# cis-4-Hydroxy-D-proline

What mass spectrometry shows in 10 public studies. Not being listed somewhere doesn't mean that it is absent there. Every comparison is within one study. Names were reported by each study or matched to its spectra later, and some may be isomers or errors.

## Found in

* urine (Homo sapiens) | 2 studies
* feces (Homo sapiens) | 2 studies
* cord blood plasma (Homo sapiens) | 1 study
* blood serum (Homo sapiens) | 1 study
* blood plasma (Homo sapiens) | 1 study
* neural progenitor cells (Homo sapiens) | 1 study
* iPSC-derived neural progenitor cells (Homo sapiens) | 1 study
* kidney (Mus musculus) | 1 study
* colon (Mus musculus) | 1 study

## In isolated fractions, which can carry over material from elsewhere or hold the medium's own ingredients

* lymphoblastoid cell lines, culture medium (Homo sapiens) | 1 study
* neural progenitor cells, culture medium (Homo sapiens) | 1 study